== Casein kinase 1-like protein 5 (CKL5) in Arabidopsis thaliana ==

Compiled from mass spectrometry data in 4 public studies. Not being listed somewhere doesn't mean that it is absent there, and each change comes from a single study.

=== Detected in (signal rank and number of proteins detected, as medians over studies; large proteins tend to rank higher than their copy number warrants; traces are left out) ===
  root; #3000 of 6100 (2 studies, 3000 to 3100)

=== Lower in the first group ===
  carbon starvation vs control with carbon, in Arabidopsis thaliana Col-0 plants: 1.6-fold (n=4)
  nitrogen starvation vs control with nitrogen, in atg5 knockout, in Arabidopsis thaliana plants: 2-fold (n=4)

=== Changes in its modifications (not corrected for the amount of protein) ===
  S382 phosphorylation (Q9ZUP4): phosphite vs phosphate-starved, in Arabidopsis thaliana suspension cell cultures: 3.7-fold lower (n=3)
  Y395 phosphorylation (Q9ZUP4): phosphite vs phosphate-starved, in Arabidopsis thaliana suspension cell cultures: 4.6-fold lower (n=3)